**Creatine kinase U-type, mitochondrial (CKMT1), Bos taurus**

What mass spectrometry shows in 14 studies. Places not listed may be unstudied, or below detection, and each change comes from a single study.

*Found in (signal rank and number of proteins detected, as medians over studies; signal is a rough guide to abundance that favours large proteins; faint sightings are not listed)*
- embryo: rank 86 of 1700 (1 study)
- oocytes: rank 62 of 700 (2 studies, 36 to 89)
- 4-6 cell embryo: rank 110 of 1600 (1 study)
- 8-12 cell embryo: rank 110 of 1600 (1 study)
- cerebral cortex: rank 100 of 1200 (1 study)
- rumen epithelium: rank 170 of 3000 (1 study)
- rumen wall: rank 92 of 560 (1 study)
- blastocyst: rank 240 of 2200 (2 studies, 170 to 310)
- anterior pituitary: rank 400 of 3800 (1 study)
- arcuate nucleus: rank 570 of 4300 (1 study)
- submandibular gland: rank 860 of 3100 (1 study)
- kidney: rank 1200 of 5200 (1 study)

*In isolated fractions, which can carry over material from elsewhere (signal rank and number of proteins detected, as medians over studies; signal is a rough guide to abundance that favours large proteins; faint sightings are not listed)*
- retinal rod outer segment discs, membranes: rank 23 of 380 (1 study)
- rod outer segments, membranes: rank 180 of 2900 (1 study)

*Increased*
- high plane of nutrition vs moderate plane of nutrition [anterior pituitary gland of 21-week-old Angus heifer calves]: 1.5× (n=12)

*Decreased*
- blastocyst vs 8-12 cell stage [pools of 4 in vivo-developed embryos from Holstein donor cows]: 2× (n=4)